Glutaryl-CoA dehydrogenase (SAOUHSC_00197), Staphylococcus aureus

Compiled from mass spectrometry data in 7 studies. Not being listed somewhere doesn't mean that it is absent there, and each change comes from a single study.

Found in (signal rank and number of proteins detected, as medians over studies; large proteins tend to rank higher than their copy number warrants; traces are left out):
cultured cells | no. 420 of 1500 (6 studies, 140 to 640)

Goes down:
Staphylococcus aureus cultures exposed to acidic DMEM | pknB deletion vs wild type | 1.8x (n=4)
ciprofloxacin-sensitive Staphylococcus aureus (strain NCTC 8325 background) | A549 cell infection environment vs TSB medium | 2.5x (n=3)
ciprofloxacin-resistant Staphylococcus aureus (strain NCTC 8325 background) vs ciprofloxacin-sensitive Staphylococcus aureus (strain NCTC 8325 background) | ciprofloxacin-resistant vs ciprofloxacin-sensitive strain, both in TSB medium | 6.6x (n=3)
Staphylococcus aureus USA300 JE2 strains grown in Mueller-Hinton broth | monensin-resistant mutant 1 vs susceptible parent strain | 5.2x (n=2)
Staphylococcus aureus USA300 JE2 strains grown in Mueller-Hinton broth | monensin-resistant mutant 2 vs susceptible parent strain | 6.1x (n=2)
Staphylococcus aureus USA300 JE2 strains grown in Mueller-Hinton broth | monensin-resistant mutant 3 vs susceptible parent strain | 4.6x (n=2)
Staphylococcus aureus USA300 JE2 strains grown in Mueller-Hinton broth | monensin-resistant mutant 4 vs susceptible parent strain | 4.6x (n=2)
Staphylococcus aureus NCTC 8325 bacteria adhered to 3D-printed Ti-6Al-4V ELI surfaces for 8 h | TiO2 nanotube surface vs plain 3D-printed titanium surface | 2.9x (n=3)